Keratinocyte differentiation factor 1 (KDF1) in Homo sapiens

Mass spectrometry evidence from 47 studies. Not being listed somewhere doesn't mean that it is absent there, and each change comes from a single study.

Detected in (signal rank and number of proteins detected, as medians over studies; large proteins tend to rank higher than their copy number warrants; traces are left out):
intestinal organoid monolayers (Homo sapiens with microbial community): #2500 of 6300 (1 study)
KYSE-270 cells: #3400 of 8300 (1 study)
N/TERT-1 keratinocytes: #3100 of 6900 (1 study)
EBC-1 cells: #3500 of 7100 (1 study)
induced hepatocytes: #3200 of 5900 (1 study)
BeWo b30 cells: #2700 of 4000 (1 study)
DLD-1 cells: #4500 of 9300 (2 studies, 3400 to 5500)
induced pluripotent stem cells: #4100 of 7100 (2 studies, 3100 to 5100)
HT-29 cells: #4900 of 9400 (2 studies)
A431 cells: #4500 of 7900 (1 study)
LNCaP AI cells: #4200 of 6700 (1 study)
BT-20 cells: #4600 of 8100 (1 study)
jejunal enteroids: #4300 of 6700 (1 study)
organotypic epidermis: #4300 of 6700 (1 study)
MCF7 cells: #4900 of 8600 (3 studies, 3600 to 5800)
HaCaT cells: #5000 of 9000 (2 studies)
colon goblet cells: #4400 of 6800 (1 study)
skin organoid epidermis: #4500 of 7100 (1 study)
MCF10A cells: #4900 of 7800 (2 studies, 3900 to 5800)
Huh7 cells: #5700 of 11000 (1 study)
prostate cancer cells: #5400 of 9600 (1 study)
colon organoids: #4700 of 6800 (1 study)
TT cells: #5200 of 8100 (1 study)
HCT116 cells: #5300 of 8500 (4 studies, 4400 to 5600)
LS180 cells: #6200 of 11000 (1 study)
COR-L24 cells: #5500 of 8500 (1 study)
SW1463 cells: #5700 of 8600 (1 study)
Merkel cell carcinoma xenograft tumor (Homo sapiens with Mus musculus): #6400 of 11000 (1 study)
iPSC-derived cardiomyocytes: #7200 of 11000 (1 study)
MDA-MB-468 cells: #7400 of 11000 (1 study)

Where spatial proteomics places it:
mitochondrion (UniProt gives cytoplasm and cell junction): NCI-H2009 cells, NCI-H727 cells

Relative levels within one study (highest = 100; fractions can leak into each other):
upper aerodigestive tract cancer cell lines 100, esophagus cancer cell lines 94, prostate cancer cell lines 77, endometrium cancer cell lines 73, down to central nervous system cancer cell lines 8
HCC70 cells 100, SK-BR-3 cells 74, HCC1187 cells 62, HCC1954 cells 53, down to BT-549 cells 14
HCC1419 cells 100, T47D cells 78, BT-20 cells 59, SUM149PT cells 58, down to CAL-51 cells 14
COG-LL-355h cells 100, ALL-PO cells 21, REH cells 12, Kasumi-9 cells 11, down to KARPAS-45 cells 6
KYSE-270 cells 100, TT cells 35, COR-L24 cells 31, SU.86.86 cells 22

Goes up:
primary normal human bronchial epithelial cells (NHBE) grown in culture | SARS-CoV-2 infection vs mock, both vehicle-treated | 2.3× (n=6)
human HCT116 colorectal cancer cells | BRG1 knockout after 8 months vs early time point | 3.1× (n=2)
human induced pluripotent stem cells differentiated into keratinocytes in culture | passage 0 vs day 17 of differentiation | 1.9× (n=5)
human Ff-I01 iPSCs differentiated into hepatocyte-like cells in 2D culture | day 13 of differentiation vs day 0 iPSCs | 2.1× (n=3)
human Ff-I01 iPSCs differentiated into hepatocyte-like cells in 2D culture | day 17 of differentiation vs day 0 iPSCs | 3.5× (n=2)
human Ff-I01 iPSCs differentiated into hepatocyte-like cells in 2D culture | day 21 of differentiation vs day 0 iPSCs | 2.7× (n=3)
early-stage non-small cell lung cancer tumours | large cell neuroendocrine carcinoma vs adenocarcinoma | 1.3× (n=10)
human MM1.S multiple myeloma cells | dexamethasone vs solvent control | 1.6× (n=4)
human PaTu-8902 pancreatic cancer cells | 500 nM brequinar (7 days) vs DMSO | 1.5× (n=3)
human PaTu-8902 pancreatic cancer cells | 5 uM brequinar (7 days) vs DMSO | 1.6× (n=3)

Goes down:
human 22Rv1 prostate cancer cells vs human RWPE-1 benign prostate epithelial cells | 22Rv1 prostate cancer cells vs benign RWPE-1 cells, both in MEM | 1.7× (n=3)
embryoid bodies differentiated from human hi12 iPSCs vs human hi12 induced pluripotent stem cells | embryoid bodies vs iPSCs | 2.8× (n=3)
embryoid bodies differentiated from human H9 embryonic stem cells vs human H9 embryonic stem cells | embryoid body differentiation vs undifferentiated stem cells | 1.7× (n=3)
human HCT116 cells | indisulam (24 h) vs DMSO | 2.2× (n=6)
H9 human embryonic stem cells differentiating into induced neurons by NGN2 induction | day 2 vs day 0 of neuronal differentiation | 2.4× (n=2)
H9 human embryonic stem cells differentiating into induced neurons by NGN2 induction | day 4 vs day 0 of neuronal differentiation | 4.9× (n=2)
H9 human embryonic stem cells differentiating into induced neurons by NGN2 induction | day 6 vs day 0 of neuronal differentiation | 7.5× (n=2)
H9 human embryonic stem cells differentiating into induced neurons by NGN2 induction | day 8 vs day 0 of neuronal differentiation | 7.8× (n=2); this study has 2 more such comparisons
human NCI-H1944 lung adenocarcinoma cells | IFN-γ (48 h) vs no IFN-γ, both with negative control siRNA | 1.4× (n=3)
human PC3 prostate cancer cells vs human RWPE-1 benign prostate epithelial cells | PC3 prostate cancer cells vs benign RWPE-1 cells, both in MEM | quantified only in RWPE-1 MEM (n=3)

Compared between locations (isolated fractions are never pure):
Homo sapiens | ductal organoids vs exocrine tissue | quantified only in Ductal organoids (n=2)

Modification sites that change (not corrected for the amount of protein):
S11 phosphorylation (Q8NAX2): human 5637 bladder cancer cells | hypoxia and glucose deprivation vs normoxia and glucose-replete | 2.5× higher (n=3)
S11 phosphorylation (Q8NAX2): human HCT116 cells | Salmonella infection (30 min) vs uninfected | 2× higher (n=3)
S11 phosphorylation (Q8NAX2): human HCT116 cells | Salmonella infection for 2 h vs 30 min | 1.8× lower (n=3)
S137 phosphorylation (Q8NAX2): human HaCaT cells | 10% serum (10 min) vs untreated | 1.8× lower (n=4)
S158 phosphorylation (Q8NAX2): human BT-474 cells | 10% serum (10 min) vs untreated | 1.8× lower (n=4)
S160 phosphorylation (Q8NAX2): human HCT116 cells | Salmonella infection (30 min) vs uninfected | 2.2× higher (n=3)
S186 phosphorylation (Q8NAX2): human HaCaT cells | 10% serum (10 min) vs untreated | 2.9× lower (n=4)
S209 phosphorylation (Q8NAX2): human BT-474 cells | 10% serum (10 min) vs untreated | 1.6× higher (n=4)
S209 phosphorylation (Q8NAX2): human DLD-1 cells | 10% serum (10 min) vs untreated | 170× higher (n=4)